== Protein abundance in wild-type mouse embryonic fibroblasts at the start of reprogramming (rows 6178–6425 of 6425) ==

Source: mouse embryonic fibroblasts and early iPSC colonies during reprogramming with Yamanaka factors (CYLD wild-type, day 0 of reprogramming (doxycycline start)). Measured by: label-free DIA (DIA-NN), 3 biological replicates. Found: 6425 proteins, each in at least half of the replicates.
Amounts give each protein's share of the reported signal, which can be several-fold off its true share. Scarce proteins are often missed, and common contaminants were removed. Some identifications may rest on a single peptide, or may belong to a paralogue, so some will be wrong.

Symbol	Description	Abundance (ppm)	Found in
Inhba	Inhibin beta A chain	3.8	3/3
Atraid	All-trans retinoic acid-induced differentiation factor	3.8	3/3
Nsd1	Histone-lysine N-methyltransferase, H3 lysine-36 specific	3.8	2/3
Acyp2	Acylphosphatase-2	3.8	2/3
Unc119	Protein unc-119 homolog A	3.8	3/3
Chml	Rab proteins geranylgeranyltransferase component A 2	3.8	2/3
Brip1	Fanconi anemia group J protein homolog	3.7	3/3
Tle6	Transducin-like enhancer protein 6	3.7	2/3
Adra2a	Alpha-2A adrenergic receptor	3.7	2/3
Adcy3	Adenylate cyclase type 3	3.7	2/3
Pdzd11	PDZ domain-containing protein 11	3.7	3/3
Trerf1	Transcriptional-regulating factor 1	3.7	2/3
Frs2	Fibroblast growth factor receptor substrate 2	3.7	3/3
Pdk1/Pdk3	[Pyruvate dehydrogenase (acetyl-transferring)] kinase isozyme 1, mitochondrial	3.6	2/3
Llgl2	LLGL scribble cell polarity complex component 2	3.6	2/3
Mib1	E3 ubiquitin-protein ligase MIB1	3.6	2/3
Polrmt	DNA-directed RNA polymerase, mitochondrial	3.6	3/3
Rnf10	E3 ubiquitin-protein ligase RNF10	3.6	2/3
Cdt1	DNA replication factor Cdt1	3.6	2/3
Glmn	Glomulin	3.6	3/3
Mmp2	72 kDa type IV collagenase	3.6	3/3
Zfp36l1	mRNA decay activator protein ZFP36L1	3.6	3/3
Bcor	BCL-6 corepressor	3.6	3/3
Cenpf	Centromere protein F	3.6	3/3
Rnf138	E3 ubiquitin-protein ligase RNF138	3.6	2/3
Ctbs	Di-N-acetylchitobiase	3.6	2/3
Ap4m1	AP-4 complex subunit mu-1	3.6	3/3
Homer1	Homer protein homolog 1	3.6	3/3
Eaf1	ELL-associated factor 1	3.6	2/3
Vps8	Vacuolar protein sorting-associated protein 8 homolog	3.6	2/3
Ift25	Intraflagellar transport protein 25 homolog	3.5	2/3
Rbm38	RNA-binding protein 38	3.5	2/3
Bsdc1	BSD domain-containing protein 1	3.5	3/3
Hic1	Hypermethylated in cancer 1 protein	3.5	3/3
Atp5mc2	ATP synthase F(0) complex subunit C2, mitochondrial	3.5	3/3
Sdc4	Syndecan-4	3.5	3/3
Znf654	Zinc finger protein 654	3.5	3/3
Zfp808	Zinc finger protein 808	3.5	3/3
Q91WD4	UPF0415 protein C7orf25 homolog	3.5	2/3
Plekha3	Pleckstrin homology domain-containing family A member 3	3.5	3/3
Map4k3	Mitogen-activated protein kinase kinase kinase kinase 3	3.5	3/3
Als2	Alsin	3.5	2/3
Slc25a30	Kidney mitochondrial carrier protein 1	3.5	2/3
Ambra1	Activating molecule in BECN1-regulated autophagy protein 1	3.5	3/3
Dync2i2	Cytoplasmic dynein 2 intermediate chain 2	3.4	3/3
Ap4e1	AP-4 complex subunit epsilon-1	3.4	2/3
Prorp	Mitochondrial ribonuclease P catalytic subunit	3.4	2/3
Pex5	Peroxisomal targeting signal 1 receptor	3.4	2/3
Arid4a	AT-rich interactive domain-containing protein 4A	3.4	2/3
Rxrb	Retinoic acid receptor RXR-beta	3.4	2/3
Supt7l	STAGA complex 65 subunit gamma	3.4	3/3
Ap4b1	AP-4 complex subunit beta-1	3.4	3/3
F2rl1	Proteinase-activated receptor 2	3.4	2/3
Mpzl1	Myelin protein zero-like protein 1	3.4	3/3
Clmp	CXADR-like membrane protein	3.4	3/3
Gm17266	Predicted gene, 17266	3.3	2/3
Tm7sf3	Transmembrane 7 superfamily member 3	3.3	2/3
Mrps14	Small ribosomal subunit protein uS14m	3.3	2/3
S1pr1	Sphingosine 1-phosphate receptor 1	3.3	3/3
Dusp11	RNA/RNP complex-1-interacting phosphatase	3.3	2/3
Vcpkmt	Protein N-lysine methyltransferase METTL21D	3.3	3/3
Ulk1	Serine/threonine-protein kinase ULK1	3.2	2/3
Epn1	Epsin-1	3.2	2/3
Zbtb7b	Zinc finger and BTB domain-containing protein 7B	3.2	2/3
Spice1	Spindle and centriole-associated protein 1	3.2	3/3
Cmip	C-Maf-inducing protein	3.2	2/3
Ess2	Splicing factor ESS-2 homolog	3.2	2/3
Lpl	Lipoprotein lipase	3.2	2/3
Tgfbr3	Transforming growth factor beta receptor type 3	3.2	2/3
Tmem192	Transmembrane protein 192	3.2	2/3
Kiaa0319l	Dyslexia-associated protein KIAA0319-like protein	3.2	3/3
Ppfia3	Liprin-alpha-3	3.2	3/3
Elf1	ETS-related transcription factor Elf-1	3.1	2/3
Rabl2	Rab-like protein 2A	3.1	2/3
Top3a/Top3b	DNA topoisomerase 3-alpha	3.1	2/3
Fn3krp	Ketosamine-3-kinase	3.1	3/3
Fbln5	Fibulin-5	3.1	3/3
Pam	Peptidyl-glycine alpha-amidating monooxygenase	3.1	2/3
Abl1	Tyrosine-protein kinase ABL1	3.1	3/3
Zfyve26	Zinc finger FYVE domain-containing protein 26	3.1	3/3
Card19	Caspase recruitment domain-containing protein 19	3.1	3/3
Dcp2	m7GpppN-mRNA hydrolase	3.1	3/3
Cox11	Cytochrome c oxidase assembly protein COX11, mitochondrial	3	2/3
Rnf6	E3 ubiquitin-protein ligase RNF6	3	2/3
Nckipsd	NCK-interacting protein with SH3 domain	3	2/3
Fzr1	Fizzy-related protein homolog	3	3/3
Ifnar1	Interferon alpha/beta receptor 1	3	2/3
Rnf149	E3 ubiquitin-protein ligase RNF149	3	2/3
Zfp948	Zinc finger protein 948	3	3/3
Cyb561d2	Transmembrane reductase CYB561D2	3	2/3
Rnf139	E3 ubiquitin-protein ligase RNF139	3	2/3
Steap3	Metalloreductase STEAP3	3	2/3
Fam20c	Extracellular serine/threonine protein kinase FAM20C	3	2/3
Rab13	Ras-related protein Rab-13	3	3/3
Tepsin	AP-4 complex accessory subunit Tepsin	3	2/3
Pus3	tRNA pseudouridine(38/39) synthase	2.9	2/3
Limch1	LIM and calponin homology domains-containing protein 1	2.9	3/3
Tmem35a	Novel acetylcholine receptor chaperone	2.9	2/3
Heg1	Protein HEG homolog 1	2.9	2/3
S100a16	Protein S100-A16	2.9	3/3
Igsf10	Immunoglobulin superfamily member 10	2.8	2/3
Brd9	Bromodomain-containing protein 9	2.8	2/3
Cenpc	Centromere protein C	2.8	3/3
Zdhhc8	Palmitoyltransferase ZDHHC8	2.8	3/3
Ints5	Integrator complex subunit 5	2.8	2/3
Cibar1	CBY1-interacting BAR domain-containing protein 1	2.8	3/3
Q9CRC3	UPF0235 protein C15orf40 homolog	2.8	2/3
Smpd1	Sphingomyelin phosphodiesterase	2.8	3/3
Ankib1	Ankyrin repeat and IBR domain-containing protein 1	2.8	2/3
B4galt7	Beta-1,4-galactosyltransferase 7	2.8	3/3
Get1	Guided entry of tail-anchored proteins factor 1	2.8	3/3
Kdm4c	Lysine-specific demethylase 4C	2.8	2/3
Tspan7	Tetraspanin-7	2.8	3/3
Fam136a	Protein FAM136A	2.8	2/3
Slco4a1	Solute carrier organic anion transporter family member 4A1	2.8	3/3
Mfsd2a	Sodium-dependent lysophosphatidylcholine symporter 1	2.7	3/3
Mogat2	2-acylglycerol O-acyltransferase 2	2.7	2/3
Abcd4	Lysosomal cobalamin transporter ABCD4	2.7	2/3
Coq9	Ubiquinone biosynthesis protein COQ9, mitochondrial	2.7	2/3
Ric1	Guanine nucleotide exchange factor subunit RIC1	2.7	2/3
Tada1	Transcriptional adapter 1	2.7	2/3
Atn1	Atrophin-1	2.7	2/3
Bach1	Transcription regulator protein BACH1	2.7	2/3
Flvcr1	Choline/ethanolamine transporter FLVCR1	2.7	3/3
Zkscan1	Zinc finger protein with KRAB and SCAN domains 1	2.6	2/3
Jmjd7	Bifunctional peptidase and (3S)-lysyl hydroxylase Jmjd7	2.6	2/3
Sgsh	Heparan N-sulfatase	2.6	2/3
Cep85	Centrosomal protein of 85 kDa	2.6	2/3
Angel2	Protein angel homolog 2	2.6	3/3
Haspin	Serine/threonine-protein kinase haspin	2.6	3/3
Kif13a	Kinesin-like protein KIF13A	2.6	3/3
Dpm3	Dolichol-phosphate mannosyltransferase subunit 3	2.6	3/3
Usp30	Ubiquitin carboxyl-terminal hydrolase 30	2.6	3/3
Trappc1	Trafficking protein particle complex subunit 1	2.5	2/3
Gen1	Flap endonuclease GEN homolog 1	2.5	3/3
Polr3h	DNA-directed RNA polymerase III subunit RPC8	2.5	2/3
Tmem208	Transmembrane protein 208	2.5	3/3
Ing4/Ing5	Inhibitor of growth protein 4	2.5	2/3
Eml3	Echinoderm microtubule-associated protein-like 3	2.5	2/3
Wdr45b	WD repeat domain phosphoinositide-interacting protein 3	2.5	2/3
Mlx	Max-like protein X	2.5	2/3
Apobr	Apolipoprotein B receptor	2.5	2/3
Mier1	Mesoderm induction early response protein 1	2.5	2/3
Sugp2	SURP and G-patch domain-containing protein 2	2.5	3/3
Pfn3	Profilin-3	2.5	2/3
Cuedc1	CUE domain-containing protein 1	2.5	2/3
Cdk5rap2	CDK5 regulatory subunit-associated protein 2	2.4	2/3
Tgfb1	Transforming growth factor beta-1 proprotein	2.4	2/3
Sulf1	Extracellular sulfatase Sulf-1	2.4	2/3
Pdss2	All trans-polyprenyl-diphosphate synthase PDSS2	2.4	2/3
Cnot8	CCR4-NOT transcription complex subunit 8	2.4	2/3
Polr3k	DNA-directed RNA polymerase III subunit RPC10	2.4	2/3
Itm2c	Integral membrane protein 2C	2.4	2/3
Atg101	Autophagy-related protein 101	2.4	2/3
Sap30l	Histone deacetylase complex subunit SAP30L	2.4	2/3
Sec11c	Signal peptidase complex catalytic subunit SEC11C	2.4	2/3
Ube2e2	Ubiquitin-conjugating enzyme E2 E2	2.4	2/3
Kdm4a	Lysine-specific demethylase 4A	2.3	2/3
Brsk1	Serine/threonine-protein kinase BRSK1	2.3	2/3
Mettl7a1	Methyltransferase-like 7A1	2.3	2/3
Rasa2	Ras GTPase-activating protein 2	2.3	2/3
Spry1	Protein sprouty homolog 1	2.3	2/3
Ifngr1	Interferon gamma receptor 1	2.2	3/3
Cnot6	CCR4-NOT transcription complex subunit 6	2.2	3/3
Wdr20	WD repeat-containing protein 20	2.2	3/3
Stat2	Signal transducer and activator of transcription 2	2.2	2/3
Lrba	Lipopolysaccharide-responsive and beige-like anchor protein	2.2	2/3
Pdk2	[Pyruvate dehydrogenase (acetyl-transferring)] kinase isozyme 2, mitochondrial	2.2	3/3
Dennd4a	DENN/MADD domain-containing 4A	2.2	2/3
Uri1	Unconventional prefoldin RPB5 interactor	2.2	2/3
Traf3	TNF receptor-associated factor 3	2.2	2/3
Kansl2	KAT8 regulatory NSL complex subunit 2	2.1	3/3
Cbx2	Chromobox protein homolog 2	2.1	3/3
Yaf2	YY1-associated factor 2	2.1	2/3
Mterf2	Transcription termination factor 2, mitochondrial	2.1	2/3
Cspp1	Centrosome and spindle pole associated protein 1	2.1	2/3
Dtnb	Dystrobrevin beta	2	3/3
Ginm1	Glycoprotein integral membrane protein 1	2	3/3
Mdm2	E3 ubiquitin-protein ligase Mdm2	2	2/3
Mapk8ip3	C-Jun-amino-terminal kinase-interacting protein 3	2	2/3
Tdp2	Tyrosyl-DNA phosphodiesterase 2	2	2/3
Mcrs1	Microspherule protein 1	2	2/3
Cacna1c	Voltage-dependent L-type calcium channel subunit alpha-1C	2	2/3
Steap1	STEAP1 protein	2	3/3
Lztr1	Leucine-zipper-like transcriptional regulator 1	2	3/3
Hdac4	Histone deacetylase 4	2	2/3
Xrcc4	DNA repair protein XRCC4	2	2/3
Zfp809	Zinc finger protein 809	1.9	3/3
Fanci	Fanconi anemia group I protein homolog	1.9	2/3
Ift140	Intraflagellar transport protein 140 homolog	1.9	2/3
Utp14b	U3 small nucleolar RNA-associated protein 14 homolog B	1.9	3/3
Tap1	Antigen peptide transporter 1	1.9	2/3
Tut4	Terminal uridylyltransferase 4	1.9	3/3
Zfx	Zinc finger X-chromosomal protein	1.9	2/3
Gm10033	Predicted gene 10033	1.9	2/3
Blm	RecQ-like DNA helicase BLM	1.9	3/3
Kif21b/Kif21a	Kinesin-like protein KIF21B	1.9	3/3
Mtbp	Mdm2-binding protein	1.8	2/3
Zfyve19	Abscission/NoCut checkpoint regulator	1.8	2/3
Elovl4	Very long chain fatty acid elongase 4	1.8	2/3
Tnfrsf22	Tumor necrosis factor receptor superfamily member 22	1.8	3/3
Retreg2	Reticulophagy regulator 2	1.8	2/3
Qpctl	Glutaminyl-peptide cyclotransferase-like protein	1.8	2/3
Rad54l2	Helicase ARIP4	1.7	2/3
Mboat1	Membrane-bound glycerophospholipid O-acyltransferase 1	1.7	2/3
Psme1	Proteasome activator complex subunit 1	1.7	2/3
Igfbp2	Insulin-like growth factor-binding protein 2	1.7	2/3
Fam120b	Constitutive coactivator of peroxisome proliferator-activated receptor gamma	1.6	2/3
Phlda1	Pleckstrin homology-like domain family A member 1	1.6	2/3
Rnf150	RING finger protein 150	1.5	2/3
Radil	Ras-associating and dilute domain-containing protein	1.5	2/3
Ttc28	Tetratricopeptide repeat protein 28	1.5	2/3
Castor1	Cytosolic arginine sensor for mTORC1 subunit 1	1.5	2/3
Ppp1r3d	Protein phosphatase 1 regulatory subunit	1.5	2/3
Dhx40	Probable ATP-dependent RNA helicase DHX40	1.5	2/3
Dhrsx	Polyprenol dehydrogenase	1.5	2/3
2700097O09Rik	RIKEN cDNA 2700097O09 gene	1.5	2/3
Fam3a	Protein FAM3A	1.4	2/3
Ltbp4	Latent-transforming growth factor beta-binding protein 4	1.4	2/3
Ccdc61	Centrosomal protein CCDC61	1.4	2/3
Ctnnal1	Alpha-catulin	1.4	2/3
Qsox1	Sulfhydryl oxidase 1	1.4	2/3
Rpusd1	RNA pseudouridylate synthase domain-containing protein 1	1.3	2/3
Zmiz2	Zinc finger MIZ domain-containing protein 2	1.3	2/3
Mtf1	Metal regulatory transcription factor 1	1.3	2/3
Slit1/Slit2	Slit homolog 1 protein	1.3	2/3
Samd1	Sterile alpha motif domain-containing protein 1	1.3	3/3
Iqsec2/Iqsec1	IQ motif and SEC7 domain-containing protein 2	1.3	2/3
Man2a2	Alpha-mannosidase 2x	1.3	2/3
Fbxo4	F-box only protein 4	1.2	2/3
Cenpq	Centromere protein Q	1.2	2/3
Klhl20	Kelch-like protein 20	1.2	2/3
Pitx2	Pituitary homeobox 2	1.2	2/3
Fbxw9	F-box and WD-40 domain protein 9	1.1	2/3
Ccdc8	Coiled-coil domain-containing protein 8 homolog	1.1	2/3
Atl1/Atl3	Atlastin-1	1.1	3/3
Brca1	Breast cancer type 1 susceptibility protein homolog	1.1	2/3
Ptpre	Receptor-type tyrosine-protein phosphatase epsilon	1	2/3
Znf740	Zinc finger protein 740	1	2/3
Irak1	Interleukin-1 receptor-associated kinase 1	1	2/3
Zkscan3	Zinc finger protein with KRAB and SCAN domains 3	0.92	2/3
Klhdc2	Kelch domain-containing protein 2	0.91	2/3
Crct1	Cysteine-rich C-terminal 1	0.88	2/3
Ankrd11	Ankyrin repeat domain-containing protein 11	0.84	2/3
Spryd3	SPRY domain-containing 3	0.77	2/3
Fas	Tumor necrosis factor receptor superfamily member 6	0.72	2/3
Jtb	Protein JTB	0.7	2/3
Amotl1	Angiomotin-like protein 1	0.32	2/3